Title: Homo sapiens BRMS1 – Breast cancer metastasis-suppressor 1

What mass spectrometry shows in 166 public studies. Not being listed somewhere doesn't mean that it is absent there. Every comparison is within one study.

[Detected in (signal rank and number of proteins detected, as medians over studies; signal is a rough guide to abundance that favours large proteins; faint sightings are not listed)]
  HL-60 cells [no. 1300 of 4600 (2 studies, 880 to 1800)]
  MOLM-13 cells [no. 1600 of 3800 (1 study)]
  Flp-In T-REx 293 cells [no. 2900 of 8300 (1 study)]
  Kasumi-1 cells [no. 1800 of 3000 (1 study)]
  HMy2.C1R cells [no. 3100 of 7700 (1 study)]
  T-ALL cells [no. 3100 of 7500 (1 study)]
  neutrophils [no. 2200 of 3800 (2 studies, 1500 to 2900)]
  hESC-derived organoids [no. 3100 of 7200 (1 study)]
  mobilized peripheral blood CD34+ cells [no. 3400 of 8300 (1 study)]
  peripheral blood mononuclear cells [no. 2900 of 5900 (3 studies, 2600 to 3500)]
  KM12 cells [no. 3200 of 6700 (1 study)]
  NALM-6 cells [no. 3600 of 8100 (1 study)]
  AML cells [no. 3000 of 5700 (1 study)]
  SNU-387 cells [no. 3300 of 6300 (2 studies, 2100 to 4400)]
  SH-SY5Y cells [no. 4000 of 8900 (4 studies, 410 to 4900)]
  leukemic stem/progenitor cells [no. 3700 of 7800 (1 study)]
  AMO-1 cells [no. 3100 of 5300 (1 study)]
  SEM cells [no. 3900 of 8100 (1 study)]
  THP-1 cells [no. 3300 of 5900 (3 studies, 1800 to 4100)]
  trophectoderm-like cells [no. 4100 of 8600 (1 study)]
  K029A cells [no. 3700 of 6600 (1 study)]
  CD8+ CAR-T cells [no. 3600 of 6400 (1 study)]
  colon cancer cells [no. 3600 of 6100 (1 study)]
  embryonic stem cells [no. 4000 of 7200 (3 studies, 2700 to 4100)]
  Caco-2 cells [no. 4100 of 7400 (1 study)]
  OECM-1 cells [no. 3900 of 6700 (1 study)]
  Huh7 cells (Homo sapiens with Severe acute respiratory syndrome coronavirus 2) [no. 4200 of 7600 (1 study)]
  CD4+ T cells [no. 4300 of 7700 (2 studies, 3900 to 4600)]
  induced pluripotent stem cells [no. 4300 of 7900 (7 studies, 3200 to 5800)]
  tumor [no. 3800 of 6200 (1 study)]
  A549 cells [no. 4500 of 8600 (2 studies, 4300 to 4800)]
  memory T cells [no. 3600 of 5500 (1 study)]
  Jurkat cells [no. 4200 of 7500 (6 studies, 3800 to 5000)]
  MD55A3 cells [no. 4300 of 7700 (1 study)]
  Panc 10.05 cells [no. 3700 of 5500 (1 study)]
  Huh7 cells [no. 4400 of 7600 (7 studies, 3900 to 7100)]
  Huh7 cells (Homo sapiens with SARS coronavirus) [no. 4100 of 6500 (1 study)]
  U937 cells [no. 4100 of 6400 (1 study)]
  293T cells (Homo sapiens with Severe acute respiratory syndrome coronavirus 2) [no. 4500 of 7600 (1 study)]
  naive T cells [no. 3800 of 5400 (1 study)]
  Caco-2 cells (Homo sapiens with Severe acute respiratory syndrome coronavirus 2) [no. 4400 of 7400 (1 study)]
  N/TERT-1 keratinocytes [no. 4300 of 6900 (1 study)]
  RKO cells [no. 4200 of 6600 (2 studies, 3800 to 4500)]
  MOLT-4 cells [no. 4000 of 6100 (1 study)]
  MCF-7 cells [no. 4500 of 7600 (5 studies, 4200 to 5800)]
  peripheral blood leukemia cells [no. 3900 of 5800 (1 study)]
  JJN-3 cells [no. 4800 of 8400 (1 study)]
  KM12L4a cells [no. 3900 of 5600 (1 study)]
  U1 cells (Homo sapiens with Human immunodeficiency virus 1) [no. 4200 of 6400 (1 study)]
  SW480 cells [no. 4500 of 7500 (2 studies, 3800 to 5200)]
  K562 cells [no. 4600 of 7700 (9 studies, middle half 4200 to 5000)]
  PANC-1 cells [no. 4500 of 7200 (2 studies, 4400 to 4500)]
  Huh7 cells (Homo sapiens with MERS coronavirus) [no. 4300 of 6900 (1 study)]
  293T cells [no. 4600 of 7600 (1 study)]
  A375 cells [no. 4700 of 8000 (5 studies, 3100 to 5900)]
  U2OS cells [no. 4400 of 6700 (5 studies, 2000 to 5100)]
  MEG-01 cells [no. 4700 of 7400 (1 study)]
  RC-K8 cells [no. 4800 of 7800 (1 study)]
  TEX cells [no. 4500 of 6800 (1 study)]
  HAP1 cells [no. 4700 of 7300 (6 studies, 2400 to 5700)]
  SW620 cells [no. 4400 of 6500 (1 study)]
  HEK293T cells [no. 4800 of 7600 (1 study)]
  lymphoma cell lines [no. 5300 of 9100 (1 study)]
  MDA-MB-468 cells [no. 5800 of 11000 (1 study)]
  BT-474 cells [no. 5000 of 8000 (2 studies, 3700 to 6300)]
  Ramos cells [no. 4500 of 6600 (1 study)]
  GP2d cells [no. 4600 of 6700 (1 study)]
  LS180 cells [no. 5800 of 11000 (1 study)]
  MM.1S cells [no. 4900 of 7600 (2 studies, 4700 to 5000)]
  KYSE-270 cells [no. 5200 of 8300 (1 study)]
  A549 cells (Homo sapiens with Influenza A virus) [no. 5400 of 8800 (2 studies, 4800 to 6000)]
  CD34+ hematopoietic stem/progenitor cells [no. 4800 of 7000 (1 study)]
  HT-1080 cells [no. 5400 of 8900 (1 study)]
  LM2 cells [no. 4900 of 7100 (1 study)]
  HEK293 cells [no. 5400 of 8500 (4 studies, 3700 to 5900)]
  embryoid bodies [no. 5700 of 9500 (1 study)]
  OCI-Ly1 cells [no. 5200 of 7900 (1 study)]
  MV4-11 cells [no. 5000 of 7400 (1 study)]
  NCI-H929 cells [no. 5400 of 8500 (1 study)]
  PSN1 cells [no. 5500 of 8900 (1 study)]
  iPSC-derived cardiomyocytes [no. 5500 of 8600 (2 studies, 4300 to 6700)]
  HCT116 cells [no. 5400 of 8300 (7 studies, 1600 to 7200)]
  COR-L24 cells [no. 5500 of 8500 (1 study)]
  SU.86.86 cells [no. 5300 of 7900 (1 study)]
  iPSC-derived macrophages [no. 5800 of 9100 (1 study)]
  HaCaT cells [no. 5800 of 9000 (2 studies, 5500 to 6000)]
  PC-3 cells [no. 5800 of 9000 (1 study)]
  MIA PaCa-2 cells [no. 5700 of 8600 (1 study)]
  prostate cancer cells [no. 6400 of 9600 (1 study)]
  lung [no. 6500 of 9800 (2 studies, 5900 to 7100)]
  Merkel cell carcinoma xenograft tumor (Homo sapiens with Mus musculus) [no. 7000 of 11000 (1 study)]
  SK-MEL-28 cells [no. 7500 of 11000 (1 study)]
  1321N1 cells [no. 7500 of 11000 (1 study)]

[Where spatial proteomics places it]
  nucleus [U2OS cells, NCI-H2009 cells, HEK293 cells]
  high-density nucleosol, including ribosome [HCC827 cells, MCF7 cells, U251 cells]

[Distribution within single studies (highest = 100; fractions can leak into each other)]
  upper aerodigestive tract cancer cell lines 100, esophagus cancer cell lines 76, urinary tract cancer cells 71, endometrium cancer cell lines 69, down to prostate cancer cell lines 42
  HCC1569 cells 100, MCF7 cells 99, HCC1187 cells 95, HCC70 cells 76, down to HCC1954 cells 52
  MCF7 cells 100, SUM149PT cells 74, CAL-51 cells 64, HCC1143 cells 61, down to HCC38 cells 52
  HCC1599 cells 100, HCC1937 cells 76, MDA-MB-468 cells 70, MDA-MB-453 cells 55, down to MDA-MB-231 cells 47
  HLE cells 100, Hep3B cells 98, Huh7 cells 93, SNU-387 cells 80, down to HepG2 cells 25
  fractions of neural stem cells: nucleus 100, whole 40, cytosol 31

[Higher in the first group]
  22Rv1 prostate cancer cells vs benign RWPE-1 cells, both in MEM — human 22Rv1 prostate cancer cells vs human RWPE-1 benign prostate epithelial cells — 2.3× (n=3)
  KRAS G13D vs wild-type KRAS expression — human HEK293 Flp-In T-REx cells with tetracycline-induced KRAS-APEX2 fusion — 1.7× (n=3)
  NDUFB10 knockout vs wild type — human HEK293T cells — 1.6× (n=3)
  MG132 vs DMSO in complete medium — human HEK293T cells — 2.1× (n=4)
  MLN4924 vs DMSO in complete medium — human HEK293T cells — 1.9× (n=4)
  MG132 vs DMSO in cysteine-free medium — human HEK293T cells — 1.6× (n=4)
  dengue virus 2 infection vs mock, in empty-vector control cells — human Huh7.5 hepatoma cells transduced with lentivirus — quantified only in control DENV (n=5)
  8 uM Bortezomib (4 h) vs untreated, proliferative cells — human IMR90 lung fibroblasts — 1.8× (n=4)
  8 uM Bortezomib (4 h) vs untreated, senescent cells — human IMR90 lung fibroblasts — 2.1× (n=4)
  iPSC 201B7 vs parental dermal fibroblasts — human induced pluripotent stem cells 201B7 vs human dermal fibroblasts HDF1388 in culture — 2.7× (n=3)

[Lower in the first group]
  EBV infection (2 days) vs uninfected — primary B cells isolated from human peripheral blood and cultured — 1.3× (n=3)
  EBV infection (4 days) vs uninfected — primary B cells isolated from human peripheral blood and cultured — 2.6× (n=3)
  EBV infection (7 days) vs uninfected — primary B cells isolated from human peripheral blood and cultured — 2.5× (n=3)
  EBV infection (14 days) vs uninfected — primary B cells isolated from human peripheral blood and cultured — 2.7× (n=3)
  EBV infection (28 days) vs uninfected — primary B cells isolated from human peripheral blood and cultured — 2.9× (n=3)
  24 h after induction vs uninduced, both DMSO vehicle — chromatin fraction of human BLaER1 cells — 4× (n=3)
  cortical organoids (IDMA medium) vs undifferentiated iPSCs — 10-week cortical organoids differentiated from human induced pluripotent stem cells vs human induced pluripotent stem cells (UCLiOO017-A-1 line) — quantified only in iPSC (n=3)
  FBL knockdown vs scrambled control, 96 h — cultured human cells — 1.3× (n=3)
  replicative senescent vs proliferative — NP-40-insoluble fraction of human IMR90 lung fibroblasts — 1.6× (n=4)
  replicative senescent vs proliferative, both ATP-supplemented — NP-40-insoluble fraction of human IMR90 lung fibroblasts — 1.5× (n=4)
  Inflachromene (5 days) vs untreated — proliferative early-passage human IMR90 lung fibroblasts — 1.6× (n=3)
  serum starvation (0.01% FBS, 1 day) vs complete medium — proliferative early-passage human IMR90 lung fibroblasts — 2.2× (n=3)
  induced hepatocytes vs iPSCs, both control — induced hepatocytes differentiated from human iPSCs in culture vs human induced pluripotent stem cells — 5.2× (n=5)
  Ngn2-induced neurons (18 days) vs hiPSCs — human hiPSC-derived Ngn2-induced neurons vs human hiPSCs — 4.9× (n=2)
  day 1 vs day 0 of neuronal differentiation — H9 human embryonic stem cells differentiating into induced neurons by NGN2 induction — 1.6× (n=2)
  day 2 vs day 0 of neuronal differentiation — H9 human embryonic stem cells differentiating into induced neurons by NGN2 induction — 2× (n=2)
  day 4 vs day 0 of neuronal differentiation — H9 human embryonic stem cells differentiating into induced neurons by NGN2 induction — 3.1× (n=2)
  day 6 vs day 0 of neuronal differentiation — H9 human embryonic stem cells differentiating into induced neurons by NGN2 induction — 2.9× (n=2); this study has 3 more such comparisons
  day 60 vs day 5 of maturation, wild type — human iPSC-derived cardiomyocytes — quantified only in WT day 5 (n=3)
  day 60 vs day 5 of maturation, cTnC D65A mutant — human iPSC-derived cardiomyocytes — quantified only in D65A day 5 (n=3)
  iPSC-derived endothelial cells (day 21) vs undifferentiated iPSCs — human iPSC-derived endothelial cells vs human induced pluripotent stem cells — quantified only in iPSC (n=3)
  day 17 of differentiation vs day 0 — human induced pluripotent stem cells differentiated into keratinocytes in culture — 2.8× (n=5)
  day 7 of neuronal differentiation vs undifferentiated iPSCs — human KOLF2.1J iPSCs differentiated into neurons in culture — 3.3× (n=5)
  day 10 of neuronal differentiation vs undifferentiated iPSCs — human KOLF2.1J iPSCs differentiated into neurons in culture — 6.1× (n=5)
  day 21 of neuronal differentiation vs undifferentiated iPSCs — human KOLF2.1J iPSCs differentiated into neurons in culture — 4.9× (n=5)
  day 28 of neuronal differentiation vs undifferentiated iPSCs — human KOLF2.1J iPSCs differentiated into neurons in culture — 4.8× (n=5)
  day 13 of differentiation vs day 0 iPSCs — human Ff-I01 iPSCs differentiated into hepatocyte-like cells in 2D culture — 1.9× (n=3)
  STARD7 shRNA knockdown vs control shRNA — human MCF7 breast cancer cells — 1.7× (n=3)
  long-term estrogen-deprived (LTED) cells in their own estrogen-free medium vs parental cells in normal medium — human MCF7 breast cancer cells — 1.5× (n=3)
  long-term estrogen deprivation vs parental regular medium — human MCF7 breast cancer cells — 1.5× (n=3)
  wheldone (1 µM, 24 h) vs DMSO — human OV231 ovarian cancer cells — 1.6× (n=3)
  wheldone (1 µM, 24 h) vs DMSO — human OVCAR3 ovarian cancer cells — 1.6× (n=3)
  day 59 duct-like organoids vs day 13 pancreatic progenitors — pancreatic cells differentiated in vitro from human embryonic stem cell line HUES8 — 1.7× (n=3)
  day 3 vs day 0 of neuronal induction, 2D culture — human ReNcell neural stem cells differentiated into neurons — 2× (n=2)
  day 8 vs day 0 of neuronal induction, 2D culture — human ReNcell neural stem cells differentiated into neurons — 2.8× (n=2)
  day 18 vs day 0 of neuronal induction, 2D culture — human ReNcell neural stem cells differentiated into neurons — 3.6× (n=2)
  FT671 vs DMSO, undifferentiated — human SH-SY5Y neuroblastoma cells — 2.1× (n=3)
  PMA-differentiated M0 macrophages vs undifferentiated THP-1 monocytes — PMA-differentiated human THP-1 macrophages vs human THP-1 cells — 1.7× (n=3)

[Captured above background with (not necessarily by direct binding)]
  HDAC1-FLAG pull-down vs control pull-down — anti-FLAG pull-downs from human HAP1 cells — quantified only in HDAC1-FLAG (n=3)
  Halo-SAP25 del21-40 pull-down vs Halo alone — Halo-tag affinity purifications from transiently transfected human 293T cells — quantified only in SAP25 del21-40 (n=3)
  CXXC1 pull-down vs IgG control — anti-IgG, anti-CXXC1 and anti-SETD1 immunoprecipitations from human multiple myeloma cells — 3.9× (n=4)
  Flag-Tet2CD pull-down vs empty vector pull-down — anti-FLAG pull-downs from human SW480 colon cancer cells — quantified only in SW480 Tet2CD (n=3, technical repeats)
  Flag-Tet2CD pull-down vs empty vector pull-down — anti-FLAG pull-downs from human SW620 colon cancer cells — quantified only in SW620 Tet2CD (n=3, technical repeats)

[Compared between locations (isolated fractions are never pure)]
  nucleus vs cytosol, resting cells — Homo sapiens CD4+ T cells — 8.4× higher (n=3)
  HepG2 cells vs PH5CH hepatocytes — Homo sapiens — 2.6× lower (n=3)
  HUVECs vs iPSCs — Homo sapiens — quantified only in iPSC (n=3)
  nucleus vs whole cell input — human neural stem cells — 2.3× higher (n=4)
  nucleus vs cytosol — human neural stem cells — 2.8× higher (n=4)

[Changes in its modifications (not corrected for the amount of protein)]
  S237 phosphorylation (Q9HCU9): CT45 siRNA vs control siRNA, untreated — human 59M ovarian cancer cells — 1.8× lower (n=4)
  S237 phosphorylation (Q9HCU9): CT45 siRNA vs control siRNA, carboplatin — human 59M ovarian cancer cells — quantified only in siCtrl carboplatin (n=4)
  S237 phosphorylation (Q9HCU9): MRTX1257 (24 h) vs DMSO — human MIA PaCa-2 pancreatic cancer cells — 1.5× lower (n=4)
  S237 phosphorylation (Q9HCU9): cisplatin for 24 h vs untreated, V5-CT45 cells — human OVCAR5 ovarian cancer cells — 2.7× lower (n=4)
  S237 phosphorylation (Q9HCU9): USP7 inhibitor (2 h) vs untreated — human retinal pigment epithelial cells — 1.5× lower (n=3)
  S237 phosphorylation (Q9HCU9): USP7 inhibitor (4 h) vs untreated — human retinal pigment epithelial cells — 1.5× lower (n=2)
  S237 phosphorylation (Q9HCU9): okadaic acid vs untreated — human retinal pigment epithelial cells — 1.5× lower (n=3)
  S237 phosphorylation (Q9HCU9): DYRK1A(WT)-SFB overexpression vs parental — human RPE-1 retinal pigment epithelial cells — 2.6× lower (n=4)
  S237 phosphorylation (Q9HCU9): kinase-dead DYRK1A(K188R)-SFB vs wild-type DYRK1A-SFB overexpression — human RPE-1 retinal pigment epithelial cells — 2.5× higher (n=4)
  S58 phosphorylation (Q9HCU9): additional 10% serum (10 min) vs untreated — human SU-DHL-4 cells — 3.2× higher (n=4)